# Peroxidase (LOC100273479), Zea mays [B4FVT1]

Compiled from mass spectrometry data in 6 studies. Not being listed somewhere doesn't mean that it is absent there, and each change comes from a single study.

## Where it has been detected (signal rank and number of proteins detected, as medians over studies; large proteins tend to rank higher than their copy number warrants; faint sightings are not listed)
* leaf (Zea mays with Bipolaris maydis) | no. 120 of 680 (1 study)
* leaf | no. 330 of 1500 (2 studies, 36 to 620)

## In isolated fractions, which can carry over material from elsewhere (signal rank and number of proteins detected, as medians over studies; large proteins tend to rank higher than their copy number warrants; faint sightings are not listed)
* leaf, depleted of abundant proteins | no. 210 of 2100 (1 study)
* root apoplast, apoplastic fluid | no. 340 of 1200 (1 study)

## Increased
* drought (10 days) vs well-watered, in inbred B73 — RuBisCO-depleted leaf extracts of maize inbred B73 — 1.6× (n=3)

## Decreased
* water stress vs well-watered — leaves of drought-sensitive popcorn inbred line L61 (Zea mays var. everta) — 2.7× (n=3)
* Herbaspirillum seropedicae HRC54 inoculation vs uninoculated — roots of maize seedlings (var. Dekalb 7815) grown in CaCl2 solution — quantified only in control (n=3)